Sus scrofa IL18 Interleukin-18

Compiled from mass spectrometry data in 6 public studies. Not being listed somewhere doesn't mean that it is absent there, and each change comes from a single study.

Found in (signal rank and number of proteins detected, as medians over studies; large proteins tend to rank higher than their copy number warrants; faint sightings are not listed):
pancreatic ductal organoids | rank 540 of 8300 (1 study)
stomach pylorus | rank 1600 of 3000 (1 study)
skeletal muscle | rank 1300 of 2100 (1 study)
liver | rank 3900 of 5600 (1 study)
anterior pituitary cells | rank 4400 of 6400 (1 study)

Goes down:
satellite cells isolated from skeletal muscle of 3-day-old pigs and expanded in culture; differentiated vs proliferating, DMD: 2.3× (n=4)